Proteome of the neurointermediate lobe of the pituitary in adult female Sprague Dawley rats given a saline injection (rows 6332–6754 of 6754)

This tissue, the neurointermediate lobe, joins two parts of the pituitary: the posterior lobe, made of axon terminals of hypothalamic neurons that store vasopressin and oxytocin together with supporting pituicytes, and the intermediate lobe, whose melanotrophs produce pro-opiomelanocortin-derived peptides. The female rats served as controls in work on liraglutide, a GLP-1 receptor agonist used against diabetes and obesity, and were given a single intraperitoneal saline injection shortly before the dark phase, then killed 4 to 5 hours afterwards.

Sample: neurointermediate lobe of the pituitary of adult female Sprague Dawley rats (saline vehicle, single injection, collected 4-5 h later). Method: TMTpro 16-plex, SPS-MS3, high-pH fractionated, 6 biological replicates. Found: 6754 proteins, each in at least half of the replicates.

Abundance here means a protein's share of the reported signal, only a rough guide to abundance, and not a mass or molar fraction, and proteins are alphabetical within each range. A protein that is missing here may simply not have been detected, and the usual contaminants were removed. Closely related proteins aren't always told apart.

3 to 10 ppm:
{"Gene": "A0A8I5ZR88", "Accession": "A0A8I5ZR88"}
{"Gene": "A0A8I5ZWK4", "Accession": "A0A8I5ZWK4"}
{"Gene": "A0A8I6A583", "Accession": "A0A8I6A583"}
{"Gene": "A0A8I6AAJ5", "Accession": "A0A8I6AAJ5"}
{"Gene": "A0A8I6ACJ3", "Accession": "A0A8I6ACJ3"}
{"Gene": "A0A8I6ACW2", "Accession": "A0A8I6ACW2"}
{"Gene": "A0A8I6AHX0", "Accession": "A0A8I6AHX0"}
{"Gene": "A0A8I6ASH7", "Accession": "A0A8I6ASH7"}
{"Gene": "AABR07040855.1", "Accession": "A0A8I5ZXW8"}
{"Gene": "AABR07054456.2", "Accession": "A0A8I5ZRY9"}
{"Gene": "Aass", "Accession": "A2VCW9"}
{"Gene": "Abcd1", "Accession": "D3ZHR2"}
{"Gene": "Abcd4", "Accession": "D4A576"}
{"Gene": "Ablim2", "Accession": "A0A0G2JTB5"}
{"Gene": "Abracl", "Accession": "A0A8I6G8K6"}
{"Gene": "Acp6", "Accession": "Q4FZU0"}
{"Gene": "Actl6b", "Accession": "A0A0G2JW70"}
{"Gene": "Adhfe1", "Accession": "Q4QQW3"}
{"Gene": "Adprm", "Accession": "Q5M886"}
{"Gene": "Agtrap", "Accession": "Q642A2"}
{"Gene": "Amfr", "Accession": "A0A0G2K437"}
{"Gene": "Antxr2", "Accession": "A0A8I6A6B8"}
{"Gene": "Ap1g2", "Accession": "D3ZGW2"}
{"Gene": "Aph1a", "Accession": "F7EYZ3"}
{"Gene": "Apoc2", "Accession": "G3V8D4"}
{"Gene": "Arhgap24", "Accession": "A0A0X1KG81"}
{"Gene": "Arhgap31", "Accession": "D4A987"}
{"Gene": "Arhgap8", "Accession": "Q6AYD8"}
{"Gene": "Arpin", "Accession": "D4A1B2"}
{"Gene": "Asic1", "Accession": "P55926"}
{"Gene": "Atg4c", "Accession": "F1M3M0"}
{"Gene": "Bcan", "Accession": "G3V8G4"}
{"Gene": "Bdh2", "Accession": "D4A1J4"}
{"Gene": "Bid", "Accession": "A0A8I5ZKS3"}
{"Gene": "Bloc1s3", "Accession": "D4A3V6"}
{"Gene": "Bms1", "Accession": "A0A096MJ94"}
{"Gene": "Bnip2", "Accession": "A0A0G2K1P3"}
{"Gene": "Borcs8", "Accession": "D3Z8D3"}
{"Gene": "Bptf", "Accession": "A0A8I5ZVH2"}
{"Gene": "Brd9", "Accession": "A0A8I6A516"}
{"Gene": "C1qb", "Accession": "G3V7N9"}
{"Gene": "Cachd1", "Accession": "D4ADK4"}
{"Gene": "Cadm4", "Accession": "Q1WIM1"}
{"Gene": "Capn7", "Accession": "Q499T5"}
{"Gene": "Casp6", "Accession": "F6Q5I5"}
{"Gene": "Ccdc134", "Accession": "Q5M862"}
{"Gene": "Ccdc8", "Accession": "A0A0G2JTP3"}
{"Gene": "Cdc27", "Accession": "Q4V8A2"}
{"Gene": "Cdk12", "Accession": "Q3MJK5"}
{"Gene": "Cdk9", "Accession": "Q641Z4"}
{"Gene": "Cdkn2aipnl", "Accession": "Q5RK03"}
{"Gene": "Cdr2l", "Accession": "A0A8I6A1G1"}
{"Gene": "Cebpz", "Accession": "D3ZNU1"}
{"Gene": "Cfap300", "Accession": "Q68FQ4"}
{"Gene": "Cga", "Accession": "P11962"}
{"Gene": "Chd1l", "Accession": "D4ACG6"}
{"Gene": "Chpf", "Accession": "Q5XIQ8"}
{"Gene": "Chst1", "Accession": "Q5RJQ0"}
{"Gene": "Chst12", "Accession": "Q498S0"}
{"Gene": "Chsy1", "Accession": "D3ZRM3"}
{"Gene": "Coa4", "Accession": "B0K013"}
{"Gene": "Cog1", "Accession": "A0A8I6AFV4"}
{"Gene": "Crh", "Accession": "P01143"}
{"Gene": "Crispld2", "Accession": "A0A0G2JUW3"}
{"Gene": "Crybg3", "Accession": "M0RDY6"}
{"Gene": "Csnk1d", "Accession": "A0A8I6AHE0"}
{"Gene": "Ctu1", "Accession": "B1WBV0"}
{"Gene": "Ctu2", "Accession": "Q3B7U4"}
{"Gene": "Cys1", "Accession": "D3ZCZ3"}
{"Gene": "Daam1", "Accession": "D4ABM3"}
{"Gene": "Ddx50", "Accession": "A0A8I6AUH3"}
{"Gene": "Disp2", "Accession": "D3ZBZ6"}
{"Gene": "Dnah8", "Accession": "F1MAM6"}
{"Gene": "Dnah9", "Accession": "A0A8I6A869"}
{"Gene": "Dpp4", "Accession": "A0A0G2K238"}
{"Gene": "Dym", "Accession": "B4F766"}
{"Gene": "Ears2", "Accession": "M0RAI4"}
{"Gene": "Edem3", "Accession": "D4AB70"}
{"Gene": "Eef1akmt1", "Accession": "A0A096MKD1"}
{"Gene": "Eef2k", "Accession": "P70531"}
{"Gene": "Egfr", "Accession": "G3V6K6"}
{"Gene": "Ehbp1l1", "Accession": "A0A0G2K6R8"}
{"Gene": "Emc6", "Accession": "D4ABX9"}
{"Gene": "ENSRNOG00000062438", "Accession": "A0A8I6APG6"}
{"Gene": "ENSRNOG00000063329", "Accession": "A0A8I5ZX10"}
{"Gene": "ENSRNOG00000064147", "Accession": "A0A8I6ALV4"}
{"Gene": "ENSRNOG00000066380", "Accession": "A0A0G2K828"}
{"Gene": "ENSRNOG00000068022", "Accession": "A0A8I6ANM0"}
{"Gene": "ENSRNOG00000068499", "Accession": "A0A8I6AAM9"}
{"Gene": "ENSRNOG00000068649", "Accession": "D3ZHM9"}
{"Gene": "ENSRNOG00000071026", "Accession": "F1LYU4"}
{"Gene": "Ercc4", "Accession": "A0A8I5ZWK5"}
{"Gene": "Erich5", "Accession": "F1M6T7"}
{"Gene": "Fam171a1", "Accession": "D4A7Y4"}
{"Gene": "Fam171b", "Accession": "D3ZTG3"}
{"Gene": "Fam241b", "Accession": "B0BMZ1"}
{"Gene": "Fam32a", "Accession": "B2RYG1"}
{"Gene": "Fam76a", "Accession": "A0A8I6ALI1"}
{"Gene": "Fbn2", "Accession": "F1M5Q4"}
{"Gene": "Fbxl15", "Accession": "D4ABB4"}
{"Gene": "Fcer1g", "Accession": "A0A8I6GIE3"}
{"Gene": "Fdx1", "Accession": "G3V7L0"}
{"Gene": "Fgf1", "Accession": "P61149"}
{"Gene": "Foxo1", "Accession": "G3V7R4"}
{"Gene": "Foxp1", "Accession": "A0A8I5ZVX5"}
{"Gene": "Frrs1l", "Accession": "D3ZE85"}
{"Gene": "Fst", "Accession": "P21674"}
{"Gene": "Fuca2", "Accession": "Q6AYS4"}
{"Gene": "Fundc2", "Accession": "D3ZAQ0"}
{"Gene": "Fv1", "Accession": "F1LMA5"}
{"Gene": "Fxn", "Accession": "D3ZYW7"}
{"Gene": "Fyb1", "Accession": "A0A8I6G9A9"}
{"Gene": "Fyn", "Accession": "Q62844"}
{"Gene": "Fzd7", "Accession": "D4ACM8"}
{"Gene": "Galnt14", "Accession": "A0A8I5ZTM0"}
{"Gene": "Galnt7", "Accession": "Q9R0C5"}
{"Gene": "Gapdh-ps1", "Accession": "A0A8I6AAX6"}
{"Gene": "Gbp6", "Accession": "A0A8I6A3C3"}
{"Gene": "Gde1", "Accession": "Q9JL55"}
{"Gene": "Gfra2", "Accession": "A0A8I6B3J9"}
{"Gene": "Gimap8", "Accession": "A0A0H2UHZ9"}
{"Gene": "Glce", "Accession": "D3ZIK0"}
{"Gene": "Gle1", "Accession": "Q4KLN4"}
{"Gene": "Glmp", "Accession": "A0A8I6A2T1"}
{"Gene": "Gna14", "Accession": "A0A8J8XRQ3"}
{"Gene": "Gpatch1", "Accession": "F1LU70"}
{"Gene": "Gpatch11", "Accession": "F1LV52"}
{"Gene": "Gpn3", "Accession": "G3V652"}
{"Gene": "Gpr89b", "Accession": "F1LTD0"}
{"Gene": "Gria2", "Accession": "G3V914"}
{"Gene": "Gtf3c2", "Accession": "Q5PQP7"}
{"Gene": "Heatr5a", "Accession": "A0A8I6AF96"}
{"Gene": "Herc3", "Accession": "D3ZPP6"}
{"Gene": "Hltf", "Accession": "A0A0G2JVH5"}
{"Gene": "Hmg20a", "Accession": "A0A8I6ATE6"}
{"Gene": "Hmmr", "Accession": "P97779"}
{"Gene": "Hs6st1", "Accession": "D4A6E6"}
{"Gene": "Igsf1", "Accession": "A0A8I6ATC3"}
{"Gene": "Il1rap", "Accession": "F1M9B9"}
{"Gene": "Inf2", "Accession": "E9PT22"}
{"Gene": "Inpp5e", "Accession": "F1LPS7"}
{"Gene": "Ints12", "Accession": "Q68FR3"}
{"Gene": "Ints13", "Accession": "D4A6N9"}
{"Gene": "Irf3", "Accession": "F7EXX5"}
{"Gene": "Irf9", "Accession": "A0A8I5ZQE9"}
{"Gene": "Isg15", "Accession": "D4A3X3"}
{"Gene": "Itpk1", "Accession": "A0A0G2K7L4"}
{"Gene": "Ivns1abp", "Accession": "A0A0G2K427"}
{"Gene": "Jag2", "Accession": "E9PU23"}
{"Gene": "Kctd21", "Accession": "D4ADH5"}
{"Gene": "Kdr", "Accession": "O08775"}
{"Gene": "Khdrbs2", "Accession": "Q920F3"}
{"Gene": "Klhdc8b", "Accession": "Q5XIA9"}
{"Gene": "Kmt2a", "Accession": "F1M0L3"}
{"Gene": "Kmt2d", "Accession": "A0A0G2JVD6"}
{"Gene": "Kpna5", "Accession": "Q56R16"}
{"Gene": "Lama3", "Accession": "A0A1B0GWM3"}
{"Gene": "Lias", "Accession": "Q5XIH4"}
{"Gene": "Lipe", "Accession": "G3V8R5"}
{"Gene": "Lmbrd1", "Accession": "Q6AZ61"}
{"Gene": "LOC100910944", "Accession": "D4A742"}
{"Gene": "LOC100912537", "Accession": "A0A0G2JTR3"}
{"Gene": "LOC102546572", "Accession": "F1LWS7"}
{"Gene": "LOC103693999", "Accession": "D4A9M9"}
{"Gene": "LOC120093654", "Accession": "D3ZCH5"}
{"Gene": "Lrig2", "Accession": "D3ZQV2"}
{"Gene": "Lrrc58", "Accession": "D3ZWP8"}
{"Gene": "Lrrc8c", "Accession": "Q498T9"}
{"Gene": "Lrrn1", "Accession": "Q32Q07"}
{"Gene": "Lsg1", "Accession": "Q5BJT6"}
{"Gene": "Lsm1", "Accession": "D3ZWB1"}
{"Gene": "Lsm3", "Accession": "D4A7U6"}
{"Gene": "Lsr", "Accession": "Q9WU74"}
{"Gene": "Ltbp4", "Accession": "D4A917"}
{"Gene": "Mad2l1bp", "Accession": "Q5I0J2"}
{"Gene": "Magee1", "Accession": "A1A5P9"}
{"Gene": "Map3k20", "Accession": "A0A8I5Y262"}
{"Gene": "Mapkap1", "Accession": "Q6AYF1"}
{"Gene": "Mbd3", "Accession": "A0A8I6ANN7"}
{"Gene": "Mcm7", "Accession": "Q6AYN8"}
{"Gene": "Mcpt1", "Accession": "P09650"}
{"Gene": "Med16", "Accession": "A0A0G2K2K5"}
{"Gene": "Med22", "Accession": "A0JPN6"}
{"Gene": "Med25", "Accession": "A0A8I6B1T5"}
{"Gene": "Med6", "Accession": "B0BNE1"}
{"Gene": "Megf8", "Accession": "Q9QYP0"}
{"Gene": "Meltf", "Accession": "D4ADK7"}
{"Gene": "Metrnl", "Accession": "A0A8I6AGD0"}
{"Gene": "Mfap2", "Accession": "D3Z952"}
{"Gene": "Mgat1", "Accession": "Q09325"}
{"Gene": "Mical2", "Accession": "D4A1F2"}
{"Gene": "Micu2", "Accession": "F1LMJ8"}
{"Gene": "Mien1", "Accession": "A0A8I5ZRY0"}
{"Gene": "Mlf1", "Accession": "A0A8I6AES2"}
{"Gene": "Mmgt1", "Accession": "A0A8I6ATW4"}
{"Gene": "Mpzl1", "Accession": "Q6AYT8"}
{"Gene": "Mrm3", "Accession": "D3ZQG0"}
{"Gene": "Mrpl20", "Accession": "A0A8I6A063"}
{"Gene": "Mrpl23", "Accession": "Q63750"}
{"Gene": "Mrps16", "Accession": "A0A8I5ZXC8"}
{"Gene": "Mtcl1", "Accession": "A0A8I6AVZ7"}
{"Gene": "Mtif2", "Accession": "Q68FQ5"}
{"Gene": "Mul1", "Accession": "D4A1H7"}
{"Gene": "Myl10", "Accession": "A0A8I5ZS23"}
{"Gene": "Myl12b", "Accession": "P18666"}
{"Gene": "Naa38", "Accession": "G3V785"}
{"Gene": "Nat8f4", "Accession": "M0RDW3"}
{"Gene": "Nbn", "Accession": "Q9JIL9"}
{"Gene": "Ncbp3", "Accession": "D3ZXL5"}
{"Gene": "Necab2", "Accession": "A0A5H1ZRU5"}
{"Gene": "Neurl4", "Accession": "A0A8I6A9C7"}
{"Gene": "NEWGENE_2724", "Accession": "G3V9H9"}
{"Gene": "Nfat5", "Accession": "A0A8I6ANN3"}
{"Gene": "Nol4l", "Accession": "D3ZHS3"}
{"Gene": "Nop9", "Accession": "D3ZKI9"}
{"Gene": "Nrde2", "Accession": "A0A8I6AG13"}
{"Gene": "Nrm", "Accession": "Q6MG14"}
{"Gene": "Nsun4", "Accession": "D4A099"}
{"Gene": "Nt5m", "Accession": "D4A5J2"}
{"Gene": "Nyap2", "Accession": "F1M3A4"}
{"Gene": "Obi1", "Accession": "A0A8I6A402"}
{"Gene": "Orc3", "Accession": "Q4R180"}
{"Gene": "Otub2", "Accession": "A0A8I6G7I8"}
{"Gene": "P80349", "Accession": "P80349"}
{"Gene": "Pabir1", "Accession": "Q6AYT4"}
{"Gene": "Pacc1", "Accession": "Q66H28"}
{"Gene": "Pag1", "Accession": "A0A8I6A7U7"}
{"Gene": "Paox", "Accession": "A0A8I6AEP5"}
{"Gene": "Pars2", "Accession": "A0A8I6A4Z4"}
{"Gene": "Pcbp4", "Accession": "D3ZCS3"}
{"Gene": "Pcdhgb8", "Accession": "I6LBX7"}
{"Gene": "Pde12", "Accession": "Q6AXQ5"}
{"Gene": "Peak1", "Accession": "D4A563"}
{"Gene": "Pelo", "Accession": "Q5XIP1"}
{"Gene": "Pigk", "Accession": "Q5XIP2"}
{"Gene": "Pigo", "Accession": "A0A8I6ABT3"}
{"Gene": "Pigt", "Accession": "A0A8I6GIH3"}
{"Gene": "Pitpnm3", "Accession": "A0A8I5ZTJ8"}
{"Gene": "Pkib", "Accession": "Q8R4R3"}
{"Gene": "Plscr4", "Accession": "G3V719"}
{"Gene": "Plxna3", "Accession": "D3ZPX4"}
{"Gene": "Pnck", "Accession": "O70150"}
{"Gene": "Pno1", "Accession": "R9PXS8"}
{"Gene": "Poli", "Accession": "A0A8I5ZP81"}
{"Gene": "Polr1c", "Accession": "Q5RJK9"}
{"Gene": "Pou2f1", "Accession": "A0A0G2K3N5"}
{"Gene": "Ppp1r14a", "Accession": "Q99MC0"}
{"Gene": "Ppp1r14b", "Accession": "Q8K3F3"}
{"Gene": "Ppp2r2d", "Accession": "A0A8I6AVG4"}
{"Gene": "Prex2", "Accession": "A0A0G2KA11"}
{"Gene": "Prkag2", "Accession": "A0A140UHX4"}
{"Gene": "Prkd2", "Accession": "Q5XIS9"}
{"Gene": "Prkdc", "Accession": "D3ZTN0"}
{"Gene": "Proz", "Accession": "G3V8K8"}
{"Gene": "Psmg2", "Accession": "D3ZAQ4"}
{"Gene": "Ptprk", "Accession": "A0A8J8XMU1"}
{"Gene": "Pum3", "Accession": "Q562C7"}
{"Gene": "R3hdm1", "Accession": "F1LNT3"}
{"Gene": "Rab19", "Accession": "Q5M7U5"}
{"Gene": "Rasip1", "Accession": "A0A8J8YAJ9"}
{"Gene": "Rbm42", "Accession": "Q6AXT7"}
{"Gene": "Rbpms", "Accession": "A0A8I6G705"}
{"Gene": "Rela", "Accession": "F7F7J5"}
{"Gene": "Retreg2", "Accession": "A0A0G2K1U5"}
{"Gene": "Rexo4", "Accession": "F7ESM1"}
{"Gene": "Rgcc", "Accession": "A0A8I6AG65"}
{"Gene": "RGD1306271", "Accession": "D3Z9D0"}
{"Gene": "RGD1310352", "Accession": "D3ZQ77"}
{"Gene": "RGD1559938", "Accession": "A0A8I5YBN5"}
{"Gene": "RGD1559962", "Accession": "D3ZN59"}
{"Gene": "RGD1560065", "Accession": "A0A8I6AL75"}
{"Gene": "RGD1563931", "Accession": "A0A0G2K8T5"}
{"Gene": "RGD1564148", "Accession": "A0A8I5ZMN0"}
{"Gene": "RGD1565685", "Accession": "B1WBZ6"}
{"Gene": "Ric8b", "Accession": "A0A8I5Y0A0"}
{"Gene": "Rin2", "Accession": "D4A6C4"}
{"Gene": "Ripk2", "Accession": "G3V783"}
{"Gene": "Rpain", "Accession": "A0A8I6A6K3"}
{"Gene": "Rpf2", "Accession": "F7ENM1"}
{"Gene": "Rpp25l", "Accession": "B0BMX6"}
{"Gene": "Rpusd4", "Accession": "Q4QQT0"}
{"Gene": "Rsph1", "Accession": "A0A0G2K6K4"}
{"Gene": "Rsrc1", "Accession": "A0A8I6AQ68"}
{"Gene": "Rtf1", "Accession": "A0A8I6AGX2"}
{"Gene": "Rtl1", "Accession": "M0R9G4"}
{"Gene": "Rwdd4", "Accession": "A0A0G2K617"}
{"Gene": "Sap130", "Accession": "D3ZLP9"}
{"Gene": "Scamp3", "Accession": "E9PTW1"}
{"Gene": "Scgb2b2", "Accession": "F1LSA5"}
{"Gene": "Sdhaf2", "Accession": "Q5RJQ7"}
{"Gene": "Selenop", "Accession": "P25236"}
{"Gene": "Sema3f", "Accession": "A0A0G2K0S6"}
{"Gene": "Sema4a", "Accession": "A0A1B0GWV9"}
{"Gene": "Senp7", "Accession": "A0A8I5ZZN8"}
{"Gene": "Sez6l2", "Accession": "D4A6P1"}
{"Gene": "Sgcd", "Accession": "F1LYS7"}
{"Gene": "Sh3pxd2a", "Accession": "A0A8I6AKV6"}
{"Gene": "Shmt1", "Accession": "Q6TXG7"}
{"Gene": "Sirt1", "Accession": "A0A8I6AMW7"}
{"Gene": "Slc20a1", "Accession": "Q9JJP0"}
{"Gene": "Slc35e1", "Accession": "F1LSM2"}
{"Gene": "Slc44a4", "Accession": "Q6MG71"}
{"Gene": "Slc4a5", "Accession": "A0A8I6A142"}
{"Gene": "Smim26", "Accession": "D4ABV0"}
{"Gene": "Smyd2", "Accession": "Q7M6Z3"}
{"Gene": "Smyd4", "Accession": "D4AEC7"}
{"Gene": "Snta1", "Accession": "A0A8J8Y1B9"}
{"Gene": "Snx29", "Accession": "D3ZMN5"}
{"Gene": "Sorcs2", "Accession": "D3ZW09"}
{"Gene": "Sox13", "Accession": "D4A8S0"}
{"Gene": "Spata18", "Accession": "Q6AYL6"}
{"Gene": "Spen", "Accession": "F1M816"}
{"Gene": "Srsf12", "Accession": "A0A8I6A854"}
{"Gene": "Ssbp2", "Accession": "A0A8I6GBJ4"}
{"Gene": "Ssna1", "Accession": "B2RZ20"}
{"Gene": "Stau1", "Accession": "Q9ET50"}
{"Gene": "Stxbp6", "Accession": "A0A8I6A7D8"}
{"Gene": "Sumf2", "Accession": "A0A1W2Q645"}
{"Gene": "Syf2", "Accession": "Q4QRB2"}
{"Gene": "Tatdn3", "Accession": "M0R5U3"}
{"Gene": "Tbc1d1", "Accession": "A0A8I5ZLK4"}
{"Gene": "Tbc1d5", "Accession": "A0A8I6AMF2"}
{"Gene": "Tctn2", "Accession": "A0A8I6A269"}
{"Gene": "Tdp1", "Accession": "A0A8I6AFL5"}
{"Gene": "Tdrp", "Accession": "Q498E2"}
{"Gene": "Tead1", "Accession": "A0A8I5ZKU4"}
{"Gene": "Tenm2", "Accession": "A0A096P6L6"}
{"Gene": "Tep1", "Accession": "A0A8I5ZJN1"}
{"Gene": "Tfcp2", "Accession": "G3V969"}
{"Gene": "Tfe3", "Accession": "D3ZAW6"}
{"Gene": "Tgfbr3", "Accession": "P26342"}
{"Gene": "Thbd", "Accession": "O35370"}
{"Gene": "Tia1", "Accession": "F7FKD5"}
{"Gene": "Tle5", "Accession": "A0A0G2JZT6"}
{"Gene": "Tmed5", "Accession": "Q6AXN3"}
{"Gene": "Tmem106b", "Accession": "Q6AYA5"}
{"Gene": "Tmem119", "Accession": "B2RYL3"}
{"Gene": "Tmem178b", "Accession": "A0A8I6A4J4"}
{"Gene": "Tmem238", "Accession": "A0A8I6A7L5"}
{"Gene": "Tmem94", "Accession": "A0A8I6AA40"}
{"Gene": "Tmsb10", "Accession": "P63312"}
{"Gene": "Tmsb15b2", "Accession": "A0A8J8YFF8"}
{"Gene": "Tnfaip6", "Accession": "B0BN34"}
{"Gene": "Toe1", "Accession": "A0A8I5Y6B4"}
{"Gene": "Tph2", "Accession": "Q8CGU9"}
{"Gene": "Traf6", "Accession": "A0A8I6A434"}
{"Gene": "Tram1", "Accession": "A0A8I6GLI6"}
{"Gene": "Trh", "Accession": "P01150"}
{"Gene": "Triap1", "Accession": "D3ZY71"}
{"Gene": "Trim47", "Accession": "D3ZA22"}
{"Gene": "Trmt10a", "Accession": "Q4KLI2"}
{"Gene": "Trmt1l", "Accession": "A0A8I5ZWS2"}
{"Gene": "Trub1", "Accession": "Q5M934"}
{"Gene": "Tsen15", "Accession": "A0A0G2K1V3"}
{"Gene": "Tsen54", "Accession": "D3ZZT6"}
{"Gene": "Tshb", "Accession": "P04652"}
{"Gene": "Tspan5", "Accession": "A0A8I5Y5Y9"}
{"Gene": "Tstd3", "Accession": "A0A8I6GJH7"}
{"Gene": "Ttc19", "Accession": "D4A6D7"}
{"Gene": "Tuba8", "Accession": "A0A8I5ZN97"}
{"Gene": "Tut4", "Accession": "A0A8I6GFX3"}
{"Gene": "Txnl4b", "Accession": "Q5FVI5"}
{"Gene": "Ubac2", "Accession": "A0A8I6AW27"}
{"Gene": "Ube2g1", "Accession": "A0A8I6AHY2"}
{"Gene": "Ube2g2", "Accession": "A0A8J8Y678"}
{"Gene": "Ube2r2", "Accession": "A0A8J8Y4N8"}
{"Gene": "Ubl5", "Accession": "A0A8I6AUP1"}
{"Gene": "Ubl7", "Accession": "A0A8I5ZWS3"}
{"Gene": "Uhrf2", "Accession": "D3ZK36"}
{"Gene": "Uimc1", "Accession": "A0A8I6ALX5"}
{"Gene": "Ulk3", "Accession": "D3ZHP7"}
{"Gene": "Unc79", "Accession": "A0A8I5ZLN3"}
{"Gene": "Unc80", "Accession": "A0A0G2JU17"}
{"Gene": "Uprt", "Accession": "A0A8I6G3Q5"}
{"Gene": "Uri1", "Accession": "D4A234"}
{"Gene": "Usp25", "Accession": "D4ACD3"}
{"Gene": "Vcam1", "Accession": "P29534"}
{"Gene": "Vps54", "Accession": "Q9JMK8"}
{"Gene": "Vps9d1", "Accession": "A0A8J8XTW6"}
{"Gene": "Wdr24", "Accession": "G3V8L0"}
{"Gene": "Wdr36", "Accession": "M0RAY7"}
{"Gene": "Wdr55", "Accession": "Q6QI75"}
{"Gene": "Wdr70", "Accession": "Q5EB92"}
{"Gene": "Wfdc1", "Accession": "O70280"}
{"Gene": "Wwc3", "Accession": "M0R8P6"}
{"Gene": "Wwox", "Accession": "A0A8I6AEI3"}
{"Gene": "Wwp1", "Accession": "F7FIK1"}
{"Gene": "Xiap", "Accession": "A0A0G2K4S8"}
{"Gene": "Xk", "Accession": "Q3B7L3"}
{"Gene": "Yipf4", "Accession": "A0A8I6AC72"}
{"Gene": "Yipf6", "Accession": "Q4QQU5"}
{"Gene": "Zcchc17", "Accession": "D3ZCQ7"}
{"Gene": "Zfp219", "Accession": "A0A8I5ZZN5"}
{"Gene": "Zhx3", "Accession": "Q80Z36"}
{"Gene": "Zmynd10", "Accession": "Q6AXZ5"}
{"Gene": "Zrsr2", "Accession": "D3ZHQ8"}

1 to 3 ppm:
{"Gene": "A0A8I5Y6C6", "Protein id": "A0A8I5Y6C6"}
{"Gene": "A0A8I6A456", "Protein id": "A0A8I6A456"}
{"Gene": "Afap1l2", "Protein id": "A0A8I5ZSJ9"}
{"Gene": "Ankzf1", "Protein id": "Q66H85"}
{"Gene": "Cacng8", "Protein id": "Q8VHW5"}
{"Gene": "Cd34", "Protein id": "B1PLB1"}
{"Gene": "Chst11", "Protein id": "P69478"}
{"Gene": "Cic", "Protein id": "A0A8I6APH0"}
{"Gene": "ENSRNOG00000068816", "Protein id": "A0A8I6AF38"}
{"Gene": "Exosc6", "Protein id": "D3ZW38"}
{"Gene": "Gxylt1", "Protein id": "A0A8I6AFF2"}
{"Gene": "Jakmip3", "Protein id": "D3ZXX4"}
{"Gene": "Mettl14", "Protein id": "A0A8I6A645"}
{"Gene": "Mettl9", "Protein id": "D3ZZ04"}
{"Gene": "Ogfod3", "Protein id": "Q5M843"}
{"Gene": "Ppp1r14c", "Protein id": "Q8R4R9"}
{"Gene": "Ptov1", "Protein id": "Q5U2W6"}
{"Gene": "Rbfa", "Protein id": "A0A0G2K1B0"}
{"Gene": "S100a8", "Protein id": "P50115"}
{"Gene": "Shc2", "Protein id": "O70142"}
{"Gene": "Slain2", "Protein id": "A0A8I6AIE0"}
{"Gene": "Smg9", "Protein id": "Q5PQS6"}
{"Gene": "Tinagl1", "Protein id": "Q9EQT5"}
{"Gene": "Tmem143", "Protein id": "A0A8I6AKM8"}
{"Gene": "Tnrc6c", "Protein id": "A0A8I6GBB3"}
{"Gene": "Unk", "Protein id": "D3ZV40"}
{"Gene": "Zdhhc17", "Protein id": "E9PTT0"}